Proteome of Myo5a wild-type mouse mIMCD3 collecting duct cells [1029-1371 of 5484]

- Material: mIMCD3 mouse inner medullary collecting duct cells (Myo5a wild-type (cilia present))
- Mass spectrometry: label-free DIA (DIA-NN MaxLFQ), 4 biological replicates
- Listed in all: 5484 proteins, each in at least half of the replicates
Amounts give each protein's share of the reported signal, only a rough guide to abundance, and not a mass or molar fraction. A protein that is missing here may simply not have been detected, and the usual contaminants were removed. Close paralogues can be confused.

| Symbol | Protein name | Abundance (ppm) |
| --- | --- | --- |
| Pdia5 | Protein disulfide-isomerase A5 | 150 |
| Nap1l4 | Nucleosome assembly protein 1-like 4 | 150 |
| Epcam | Epithelial cell adhesion molecule | 150 |
| Ccn1 | CCN family member 1 | 140 |
| Niban2 | Protein Niban 2 | 140 |
| Acot9 | Acyl-coenzyme A thioesterase 9, mitochondrial | 140 |
| Npepps | Puromycin-sensitive aminopeptidase | 140 |
| Chd4 | Chromodomain-helicase-DNA-binding protein 4 | 140 |
| Fam3c | Protein FAM3C | 140 |
| Ap2m1 | AP-2 complex subunit mu | 140 |
| Lsm8 | U6 snRNA-associated Sm-like protein LSm8 | 140 |
| Lrpap1 | Alpha-2-macroglobulin receptor-associated protein | 140 |
| Pfdn1 | Prefoldin subunit 1 | 140 |
| Ppl | Periplakin | 140 |
| Aimp2 | Aminoacyl tRNA synthase complex-interacting multifunctional protein 2 | 140 |
| Rdx | Radixin | 140 |
| Hnrnpll | Heterogeneous nuclear ribonucleoprotein L-like | 140 |
| Smc4 | Structural maintenance of chromosomes protein 4 | 140 |
| Tmed9 | Transmembrane emp24 domain-containing protein 9 | 140 |
| Exosc6 | Exosome complex component MTR3 | 140 |
| Prpsap2 | Phosphoribosyl pyrophosphate synthase-associated protein 2 | 140 |
| S100a6 | Protein S100-A6 | 140 |
| Ppp3ca | Protein phosphatase 3 catalytic subunit alpha | 140 |
| Shmt1 | Serine hydroxymethyltransferase, cytosolic | 140 |
| Igf2bp3 | Insulin-like growth factor 2 mRNA-binding protein 3 | 140 |
| Vps4b | Vacuolar protein sorting-associated protein 4B | 140 |
| Nop56 | Nucleolar protein 56 | 140 |
| Ddx19a | ATP-dependent RNA helicase DDX19A | 140 |
| Add3 | Gamma-adducin | 140 |
| Nomo1 | BOS complex subunit NOMO1 | 140 |
| Ubap2l | Ubiquitin-associated protein 2-like | 140 |
| Grhpr | Glyoxylate reductase/hydroxypyruvate reductase | 140 |
| Exosc8 | Exosome complex component RRP43 | 140 |
| Ctsc | Dipeptidyl peptidase 1 | 140 |
| Gprc5a | Retinoic acid-induced protein 3 | 140 |
| Tm9sf3 | Transmembrane 9 superfamily member 3 | 140 |
| Edf1 | Endothelial differentiation-related factor 1 | 140 |
| Exosc5 | Exosome complex component RRP46 | 140 |
| Acat1 | Acetyl-CoA acetyltransferase, mitochondrial | 140 |
| Pygb | Glycogen phosphorylase, brain form | 140 |
| Fxr2 | RNA-binding protein FXR2 | 140 |
| Ndufa5 | NADH dehydrogenase [ubiquinone] 1 alpha subcomplex subunit 5 | 140 |
| Nsun2 | RNA cytosine C(5)-methyltransferase NSUN2 | 140 |
| Polr2a | DNA-directed RNA polymerase II subunit RPB1 | 140 |
| Mydgf | Myeloid-derived growth factor | 140 |
| Cth | Cystathionine gamma-lyase | 140 |
| Aldh7a1 | Alpha-aminoadipic semialdehyde dehydrogenase | 140 |
| Nfkb1 | Nuclear factor NF-kappa-B p105 subunit | 140 |
| Akr1b8 | Aldose reductase-related protein 2 | 140 |
| Glg1 | Golgi apparatus protein 1 | 130 |
| Mta1 | Metastasis-associated protein MTA1 | 130 |
| Eif2b5 | Translation initiation factor eIF2B subunit epsilon | 130 |
| Uqcr10 | Cytochrome b-c1 complex subunit 9 | 130 |
| Srp9 | Signal recognition particle 9 kDa protein | 130 |
| Brix1 | Ribosome biogenesis protein BRX1 homolog | 130 |
| B2m | Beta-2-microglobulin | 130 |
| F11r | Junctional adhesion molecule A | 130 |
| Prpf4 | U4/U6 small nuclear ribonucleoprotein Prp4 | 130 |
| Copg1 | Coatomer subunit gamma-1 | 130 |
| H6pd | GDH/6PGL endoplasmic bifunctional protein | 130 |
| Smchd1 | Structural maintenance of chromosomes flexible hinge domain-containing protein 1 | 130 |
| Nucb1 | Nucleobindin-1 | 130 |
| Cnn2 | Calponin-2 | 130 |
| Kpna3 | Importin subunit alpha-4 | 130 |
| Tp53bp1 | TP53-binding protein 1 | 130 |
| Cox7c | Cytochrome c oxidase subunit 7C, mitochondrial | 130 |
| Mrpl18 | Large ribosomal subunit protein uL18m | 130 |
| Igf2bp1 | Insulin-like growth factor 2 mRNA-binding protein 1 | 130 |
| Supt6h | Transcription elongation factor SPT6 | 130 |
| Cops6 | COP9 signalosome complex subunit 6 | 130 |
| Dctn1 | Dynactin subunit 1 | 130 |
| Abce1 | ATP-binding cassette sub-family E member 1 | 130 |
| Aldh9a1 | 4-trimethylaminobutyraldehyde dehydrogenase | 130 |
| Ubtf | Nucleolar transcription factor 1 | 130 |
| Nploc4 | Nuclear protein localization protein 4 homolog | 130 |
| Klc2 | Kinesin light chain 2 | 130 |
| Rbms2 | RNA-binding motif, single-stranded-interacting protein 2 | 130 |
| Atp2b1 | Plasma membrane calcium-transporting ATPase 1 | 130 |
| Ist1 | IST1 homolog | 130 |
| Usp7 | Ubiquitin carboxyl-terminal hydrolase 7 | 130 |
| Nudcd1 | NudC domain-containing protein 1 | 130 |
| Mrpl17 | Large ribosomal subunit protein bL17m | 130 |
| Hgs | Hepatocyte growth factor-regulated tyrosine kinase substrate | 130 |
| Myh14 | Myosin-14 | 130 |
| Tomm70 | Mitochondrial import receptor subunit TOM70 | 130 |
| Lsm6 | U6 snRNA-associated Sm-like protein LSm6 | 130 |
| Nfu1 | NFU1 iron-sulfur cluster scaffold homolog, mitochondrial | 130 |
| Map3k20 | Mitogen-activated protein kinase kinase kinase 20 | 130 |
| Mrpl43 | Large ribosomal subunit protein mL43 | 130 |
| Rcn2 | Reticulocalbin-2 | 130 |
| Atp5pd | ATP synthase peripheral stalk subunit d, mitochondrial | 130 |
| Phpt1 | 14 kDa phosphohistidine phosphatase | 130 |
| Lsm2 | U6 snRNA-associated Sm-like protein LSm2 | 130 |
| Rad21 | Double-strand-break repair protein rad21 homolog | 130 |
| Hdac2 | Histone deacetylase 2 | 130 |
| Chlsn | Cholesin | 130 |
| Ndufs2 | NADH dehydrogenase [ubiquinone] iron-sulfur protein 2, mitochondrial | 130 |
| Ide | Insulin-degrading enzyme | 130 |
| Rab2a | Ras-related protein Rab-2A | 130 |
| Uba3 | NEDD8-activating enzyme E1 catalytic subunit | 130 |
| Fam136a | Protein FAM136A | 130 |
| Pafah1b1 | Platelet-activating factor acetylhydrolase IB subunit beta | 130 |
| Msln | Mesothelin | 130 |
| Nup98 | Nuclear pore complex protein Nup98-Nup96 | 130 |
| Ifitm3 | Interferon-induced transmembrane protein 3 | 130 |
| Zcchc8 | Zinc finger CCHC domain-containing protein 8 | 130 |
| Ddah2 | Putative hydrolase DDAH2 | 130 |
| Yap1 | Transcriptional coactivator YAP1 | 130 |
| Npc2 | NPC intracellular cholesterol transporter 2 | 130 |
| Mrps26 | Small ribosomal subunit protein mS26 | 130 |
| Nufip2 | FMR1-interacting protein NUFIP2 | 130 |
| Mtx2 | Metaxin-2 | 130 |
| Mrps5 | Small ribosomal subunit protein uS5m | 130 |
| Dstn | Destrin | 130 |
| Slk | STE20-like serine/threonine-protein kinase | 130 |
| Eif3k | Eukaryotic translation initiation factor 3 subunit K | 130 |
| Capns1 | Calpain small subunit 1 | 130 |
| Psmd9 | 26S proteasome non-ATPase regulatory subunit 9 | 130 |
| Rnf2 | E3 ubiquitin-protein ligase RING2 | 130 |
| Lamtor2 | Ragulator complex protein LAMTOR2 | 130 |
| Bzw2 | eIF5-mimic protein 1 | 130 |
| Ipo5 | Importin-5 | 130 |
| Eif1a | Eukaryotic translation initiation factor 1A | 130 |
| Cyrib | CYFIP-related Rac1 interactor B | 130 |
| Ddx18 | ATP-dependent RNA helicase DDX18 | 130 |
| Gsk3b | Glycogen synthase kinase-3 beta | 130 |
| Fkbp5 | Peptidyl-prolyl cis-trans isomerase FKBP5 | 130 |
| Iqgap1 | Ras GTPase-activating-like protein IQGAP1 | 130 |
| Psmd7 | 26S proteasome non-ATPase regulatory subunit 7 | 130 |
| Ndufb11 | NADH dehydrogenase [ubiquinone] 1 beta subcomplex subunit 11, mitochondrial | 130 |
| Ncaph | Condensin complex subunit 2 | 120 |
| Nedd4 | E3 ubiquitin-protein ligase NEDD4 | 120 |
| Mvp | Major vault protein | 120 |
| Septin9 | Septin-9 | 120 |
| Znrd2 | Protein ZNRD2 | 120 |
| Ralb | Ras-related protein Ral-B | 120 |
| Shtn1 | Shootin-1 | 120 |
| Lman2 | Vesicular integral-membrane protein VIP36 | 120 |
| Pdhx | Pyruvate dehydrogenase protein X component, mitochondrial | 120 |
| Cdk2 | Cyclin-dependent kinase 2 | 120 |
| Trnt1 | CCA tRNA nucleotidyltransferase 1, mitochondrial | 120 |
| Sec22b | Vesicle-trafficking protein SEC22b | 120 |
| Plpbp | Pyridoxal phosphate homeostasis protein | 120 |
| Mrps16 | Small ribosomal subunit protein bS16m | 120 |
| Me1 | NADP-dependent malic enzyme | 120 |
| Gnai3 | Guanine nucleotide-binding protein G(i) subunit alpha-3 | 120 |
| Rrp1b | Ribosomal RNA processing protein 1 homolog B | 120 |
| Wdr18 | WD repeat-containing protein 18 | 120 |
| Sugt1 | Protein SGT1 homolog | 120 |
| Timm44 | Mitochondrial import inner membrane translocase subunit TIM44 | 120 |
| Hmgcs1 | Hydroxymethylglutaryl-CoA synthase, cytoplasmic | 120 |
| Supt5h | Transcription elongation factor SPT5 | 120 |
| Gdi1 | Rab GDP dissociation inhibitor alpha | 120 |
| Tfam | Transcription factor A, mitochondrial | 120 |
| Drap1 | Dr1-associated corepressor | 120 |
| Cycs | Cytochrome c, somatic | 120 |
| Aacs | Acetoacetyl-CoA synthetase | 120 |
| Nup62 | Nuclear pore glycoprotein p62 | 120 |
| Nop10 | H/ACA ribonucleoprotein complex subunit 3 | 120 |
| Hint2 | Adenosine 5'-monophosphoramidase HINT2 | 120 |
| Rab18 | Ras-related protein Rab-18 | 120 |
| Nmral1 | NmrA-like family domain-containing protein 1 | 120 |
| Fip1l1 | Pre-mRNA 3'-end-processing factor FIP1 | 120 |
| Tbl1x | F-box-like/WD repeat-containing protein TBL1X | 120 |
| Arglu1 | Arginine and glutamate-rich protein 1 | 120 |
| Cmpk1 | UMP-CMP kinase | 120 |
| Manf | Mesencephalic astrocyte-derived neurotrophic factor | 120 |
| Hcfc2 | Host cell factor 2 | 120 |
| Ppp1cc | Serine/threonine-protein phosphatase PP1-gamma catalytic subunit | 120 |
| Grb2 | Growth factor receptor-bound protein 2 | 120 |
| Acad9 | Complex I assembly factor ACAD9, mitochondrial | 120 |
| Erlin2 | Erlin-2 | 120 |
| Mtx1 | Metaxin-1 | 120 |
| Ipo9 | Importin-9 | 120 |
| Ppt2 | Lysosomal thioesterase PPT2 | 120 |
| Dpy30 | Protein dpy-30 homolog | 120 |
| Dnaja3 | DnaJ homolog subfamily A member 3, mitochondrial | 120 |
| Pgam5 | Serine/threonine-protein phosphatase PGAM5, mitochondrial | 120 |
| Ddx42 | ATP-dependent RNA helicase DDX42 | 120 |
| Aprt | Adenine phosphoribosyltransferase | 120 |
| RtcA | RNA 3'-terminal phosphate cyclase | 120 |
| Ubl4a | Ubiquitin-like protein 4A | 120 |
| Psmd3 | 26S proteasome non-ATPase regulatory subunit 3 | 120 |
| Cltb | Clathrin light chain B | 120 |
| Gfus | GDP-L-fucose synthase | 120 |
| Gmds | GDP-mannose 4,6 dehydratase | 120 |
| Ndufa2 | NADH dehydrogenase [ubiquinone] 1 alpha subcomplex subunit 2 | 120 |
| Aip | AH receptor-interacting protein | 120 |
| Ubqln1 | Ubiquilin-1 | 120 |
| Mtarc2 | Mitochondrial amidoxime reducing component 2 | 120 |
| Atxn2 | Ataxin-2 | 120 |
| Pax8 | Paired box protein Pax-8 | 120 |
| Akap8 | A-kinase anchor protein 8 | 120 |
| Dync1i2 | Cytoplasmic dynein 1 intermediate chain 2 | 120 |
| Snx9 | Sorting nexin-9 | 120 |
| Polr2i | DNA-directed RNA polymerase II subunit RPB9 | 120 |
| Armc10 | Armadillo repeat-containing protein 10 | 120 |
| Prpf38a | Pre-mRNA-splicing factor 38A | 120 |
| Hmga2 | High mobility group protein HMGI-C | 120 |
| Sec23a | Protein transport protein Sec23A | 120 |
| Polr2b | DNA-directed RNA polymerase II subunit RPB2 | 120 |
| Adsl | Adenylosuccinate lyase | 120 |
| Polb | DNA polymerase beta | 120 |
| Gprc5c | G-protein coupled receptor family C group 5 member C | 120 |
| Pnpt1 | Polyribonucleotide nucleotidyltransferase 1, mitochondrial | 120 |
| Nudcd3 | NudC domain-containing protein 3 | 120 |
| Ddost | Dolichyl-diphosphooligosaccharide--protein glycosyltransferase 48 kDa subunit | 120 |
| Luc7l3 | Luc7-like protein 3 | 120 |
| Mecr | Enoyl-[acyl-carrier-protein] reductase, mitochondrial | 120 |
| Rsl1d1 | Ribosomal L1 domain-containing protein 1 | 120 |
| Rela | Transcription factor p65 | 120 |
| Mrpl13 | Large ribosomal subunit protein uL13m | 120 |
| Psme2 | Proteasome activator complex subunit 2 | 120 |
| Gatad2b | Transcriptional repressor p66-beta | 110 |
| Pdcd5 | Programmed cell death protein 5 | 110 |
| Prkci | Protein kinase C iota type | 110 |
| Smarcc2 | SWI/SNF complex subunit SMARCC2 | 110 |
| Eppk1 | Epiplakin | 110 |
| Rab10 | Ras-related protein Rab-10 | 110 |
| Arpc1a | Actin-related protein 2/3 complex subunit 1A | 110 |
| Rad50 | DNA repair protein RAD50 | 110 |
| Lpp | Lipoma-preferred partner homolog | 110 |
| Mrps18b | Small ribosomal subunit protein mS40 | 110 |
| Smarca5 | SWI/SNF-related matrix-associated actin-dependent regulator of chromatin subfamily A member 5 | 110 |
| Anxa7 | Annexin A7 | 110 |
| Atp6v1e1 | V-type proton ATPase subunit E 1 | 110 |
| Eif4g2 | Eukaryotic translation initiation factor 4 gamma 2 | 110 |
| Mme | Neprilysin | 110 |
| Cdk18 | Cyclin-dependent kinase 18 | 110 |
| Seh1l | Nucleoporin SEH1 | 110 |
| Xrcc1 | DNA repair protein XRCC1 | 110 |
| Zyx | Zyxin | 110 |
| Ampd2 | AMP deaminase 2 | 110 |
| Rpa3 | Replication protein A 14 kDa subunit | 110 |
| Lamc1 | Laminin subunit gamma-1 | 110 |
| Acaca | Acetyl-CoA carboxylase 1 | 110 |
| Mrpl53 | Large ribosomal subunit protein mL53 | 110 |
| Cpsf2 | Cleavage and polyadenylation specificity factor subunit 2 | 110 |
| Acaa2 | 3-ketoacyl-CoA thiolase, mitochondrial | 110 |
| Copz1 | Coatomer subunit zeta-1 | 110 |
| Ptms | Parathymosin | 110 |
| Naa15 | N-alpha-acetyltransferase 15, NatA auxiliary subunit | 110 |
| Ranbp3 | Ran-binding protein 3 | 110 |
| Nipsnap2 | Protein NipSnap homolog 2 | 110 |
| Vapa | Vesicle-associated membrane protein-associated protein A | 110 |
| Pdlim5 | PDZ and LIM domain protein 5 | 110 |
| Sntb2 | Beta-2-syntrophin | 110 |
| Zfpl1 | Zinc finger protein-like 1 | 110 |
| Hexb | Beta-hexosaminidase subunit beta | 110 |
| Pgp | Glycerol-3-phosphate phosphatase | 110 |
| Slc25a1 | Tricarboxylate transport protein, mitochondrial | 110 |
| Prpf6 | Pre-mRNA-processing factor 6 | 110 |
| Pdcl3 | Phosducin-like protein 3 | 110 |
| Msh2 | DNA mismatch repair protein Msh2 | 110 |
| Mmut | Methylmalonyl-CoA mutase, mitochondrial | 110 |
| Macroh2a2 | Core histone macro-H2A.2 | 110 |
| Eif4a2 | Eukaryotic initiation factor 4A-II | 110 |
| Add1 | Alpha-adducin | 110 |
| Hpf1 | Histone PARylation factor 1 | 110 |
| Tpd52 | Tumor protein D52 | 110 |
| Tfrc | Transferrin receptor protein 1 | 110 |
| Tsn | Translin | 110 |
| Cdk11b | Cyclin-dependent kinase 11B | 110 |
| Sae1 | SUMO-activating enzyme subunit 1 | 110 |
| Egfr | Epidermal growth factor receptor | 110 |
| Prmt5 | Protein arginine N-methyltransferase 5 | 110 |
| Canx | Calnexin | 110 |
| Por | NADPH--cytochrome P450 reductase | 110 |
| Mif | Macrophage migration inhibitory factor | 110 |
| Emc2 | ER membrane protein complex subunit 2 | 110 |
| Zc3h18 | Zinc finger CCCH domain-containing protein 18 | 110 |
| Znf207 | BUB3-interacting and GLEBS motif-containing protein ZNF207 | 110 |
| Exosc2 | Exosome complex component RRP4 | 110 |
| Hsd17b10 | 3-hydroxyacyl-CoA dehydrogenase type-2 | 110 |
| Tacstd2 | Tumor-associated calcium signal transducer 2 | 110 |
| Snx2 | Sorting nexin-2 | 110 |
| Palm | Paralemmin-1 | 110 |
| Clic4 | Chloride intracellular channel protein 4 | 110 |
| Mrpl38 | Large ribosomal subunit protein mL38 | 110 |
| Tubg1 | Tubulin gamma-1 chain | 110 |
| Aqr | RNA helicase aquarius | 110 |
| Scel | Sciellin | 110 |
| Rpa1 | Replication protein A 70 kDa DNA-binding subunit | 110 |
| Thoc1 | THO complex subunit 1 | 110 |
| Carnmt1 | Carnosine N-methyltransferase | 110 |
| Coro7 | Coronin-7 | 110 |
| Hibadh | 3-hydroxyisobutyrate dehydrogenase, mitochondrial | 110 |
| Ero1a | ERO1-like protein alpha | 110 |
| Chchd6 | MICOS complex subunit Mic25 | 110 |
| Cstf1 | Cleavage stimulation factor subunit 1 | 110 |
| Cdc42bpb | Serine/threonine-protein kinase MRCK beta | 110 |
| Atp5pb | ATP synthase peripheral stalk subunit b, mitochondrial | 110 |
| Mrps27 | Small ribosomal subunit protein mS27 | 110 |
| Mad1l1 | Mitotic spindle assembly checkpoint protein MAD1 | 110 |
| Bcl7c | B-cell CLL/lymphoma 7 protein family member C | 110 |
| Dcaf8 | DDB1- and CUL4-associated factor 8 | 110 |
| Ttll12 | Tubulin--tyrosine ligase-like protein 12 | 110 |
| Ptpn11 | Tyrosine-protein phosphatase non-receptor type 11 | 110 |
| Cpsf1 | Cleavage and polyadenylation specificity factor subunit 1 | 110 |
| Psmg1 | Proteasome assembly chaperone 1 | 110 |
| Strn3 | Striatin-3 | 110 |
| Nit1 | Deaminated glutathione amidase | 110 |
| Mrps28 | Small ribosomal subunit protein bS1m | 110 |
| Col4a3 | Collagen alpha-3(IV) chain | 110 |
| Cav1 | Caveolin-1 | 110 |
| Ptbp2 | Polypyrimidine tract-binding protein 2 | 110 |
| Dhfr | Dihydrofolate reductase | 110 |
| Hspa1b/Hspa1a | Heat shock 70 kDa protein 1B | 110 |
| Cpsf3 | Cleavage and polyadenylation specificity factor subunit 3 | 110 |
| Srsf4 | Serine/arginine-rich splicing factor 4 | 110 |
| Stx12 | Syntaxin-12 | 110 |
| Rrm1 | Ribonucleoside-diphosphate reductase large subunit | 110 |
| Gng5 | Guanine nucleotide-binding protein G(I)/G(S)/G(O) subunit gamma-5 | 110 |
| Wasf2 | Actin-binding protein WASF2 | 110 |
| Ctps1 | CTP synthase 1 | 110 |
| Rpn1 | Dolichyl-diphosphooligosaccharide--protein glycosyltransferase subunit 1 | 110 |
| Glo1 | Lactoylglutathione lyase | 100 |
| Ipo4 | Importin-4 | 100 |
| Ap1g1 | AP-1 complex subunit gamma-1 | 100 |
| Blvra | Biliverdin reductase A | 100 |
| Sec31a | Protein transport protein Sec31A | 100 |
| Pld3 | 5'-3' exonuclease PLD3 | 100 |
| Brd4 | Bromodomain-containing protein 4 | 100 |
| Shroom3 | Protein Shroom3 | 100 |
| Exosc1 | Exosome complex component CSL4 | 100 |
| Uck2 | Uridine-cytidine kinase 2 | 100 |
| Nup107 | Nuclear pore complex protein Nup107 | 100 |
| Igf2r | Cation-independent mannose-6-phosphate receptor | 100 |
| Usp10 | Ubiquitin carboxyl-terminal hydrolase 10 | 100 |
| Mfap1a/Mfap1b | Microfibrillar-associated protein 1A | 100 |
| Nup37 | Nucleoporin Nup37 | 100 |
| Atf1 | Cyclic AMP-dependent transcription factor ATF-1 | 100 |
| Plcb3 | 1-phosphatidylinositol 4,5-bisphosphate phosphodiesterase beta-3 | 100 |
| Drg1 | Developmentally-regulated GTP-binding protein 1 | 100 |
| Elob | Elongin-B | 100 |
| Unc119 | Protein unc-119 homolog A | 100 |
| Kyat3 | Kynurenine--oxoglutarate transaminase 3 | 100 |
| Dnpep | Aspartyl aminopeptidase | 100 |
| Nfs1 | Cysteine desulfurase | 100 |
| Ankfy1 | Rabankyrin-5 | 100 |
| S100a13 | Protein S100-A13 | 100 |
| Apip | Methylthioribulose-1-phosphate dehydratase | 100 |
| Trappc5 | Trafficking protein particle complex subunit 5 | 100 |